**SLY1 – SEC1 family transport protein SLY1, Arabidopsis thaliana**

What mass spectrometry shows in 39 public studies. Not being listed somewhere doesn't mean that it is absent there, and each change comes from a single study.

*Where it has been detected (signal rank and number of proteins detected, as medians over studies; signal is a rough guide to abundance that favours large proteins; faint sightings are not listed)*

cell suspension culture | #600 of 4800 (1 study)
dry seed | #940 of 2800 (1 study)
seed | #1700 of 7800 (1 study)
cultured cells | #1200 of 3500 (3 studies, 890 to 1700)
root | #1800 of 5700 (6 studies, 960 to 3200)
seedling | #1700 of 4900 (13 studies, middle half 1400 to 2100)
leaf | #1500 of 3200 (5 studies, 1400 to 1900)
whole plant | #1900 of 4600 (5 studies, 1500 to 2100)
leaf epidermis | #1800 of 3700 (1 study)
leaf epidermis (Arabidopsis thaliana with Fusarium graminearum) | #1900 of 3600 (1 study)
shoot | #2600 of 4400 (5 studies, 2000 to 3600)

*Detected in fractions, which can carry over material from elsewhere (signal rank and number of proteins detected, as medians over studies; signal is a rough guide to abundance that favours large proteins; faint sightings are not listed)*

root, plasma membrane | #820 of 4800 (1 study)
cell suspension culture, soluble fraction | #1200 of 6000 (1 study)
seed, polysomes | #1200 of 5300 (1 study)
seed, monosomes | #1500 of 6300 (1 study)

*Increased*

nitrogen starvation vs control with nitrogen, in Arabidopsis thaliana Col-0 plants: 1.7× (n=4)
carbon starvation vs control with carbon, in atg5 knockout, in Arabidopsis thaliana plants: 1.8× (n=4)
nitrogen starvation vs control with nitrogen, in atg5 knockout, in Arabidopsis thaliana plants: 1.7× (n=4)
nitrogen starvation vs control with nitrogen, in atg7 knockout, in Arabidopsis thaliana plants: 1.7× (n=4)
nitrogen starvation vs control with nitrogen, in atg8 nine-gene mutant, in Arabidopsis thaliana plants: 1.5× (n=4)

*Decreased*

imbibed (48 h) vs after-ripened seeds, monosomal fraction, in seeds of Arabidopsis thaliana accession Cvi-0: 3.2× (n=3)
72 h white light vs 0 h (etiolated), in whole seedlings of Arabidopsis thaliana Col-0 grown 3 days in the dark: 1.9× (n=3)
96 h white light vs 0 h (etiolated), in whole seedlings of Arabidopsis thaliana Col-0 grown 3 days in the dark: 1.9× (n=3)

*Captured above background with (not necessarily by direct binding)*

PNET1-TurboID pull-down vs wild type, in streptavidin pull-downs of biotinylated proteins from 4-day-old Arabidopsis thaliana seedlings: quantified only in PNET1-TurboID (n=2)